Title: Gallus gallus PPFIBP1 (Uncharacterized protein)

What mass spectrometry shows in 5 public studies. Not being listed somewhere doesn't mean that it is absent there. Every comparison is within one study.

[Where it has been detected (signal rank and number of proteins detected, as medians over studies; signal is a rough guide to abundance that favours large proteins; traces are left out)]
embryonic fibroblasts  no. 620 of 2300 (1 study)
bursa of Fabricius (Gallus gallus with Reticuloendotheliosis virus)  no. 1900 of 5600 (1 study)
DT40 cells  no. 2800 of 6100 (1 study)
midbrain  no. 3300 of 5800 (1 study)
chondrogenic micromass culture  no. 3600 of 5900 (1 study)

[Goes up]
day 15 vs day 1 of chondrogenic culture, in chondrogenic micromass cultures from chicken embryonic limb bud chondroprogenitor cells: 2.3-fold (n=3)

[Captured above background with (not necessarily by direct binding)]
anti-GFP pull-down of PCM1-GFP vs IgG control pull-down, in pull-downs of centriolar satellites from sucrose gradient fractions of chicken DT40 cells expressing PCM1-GFP: quantified only in anti-GFP PCM1 (n=5)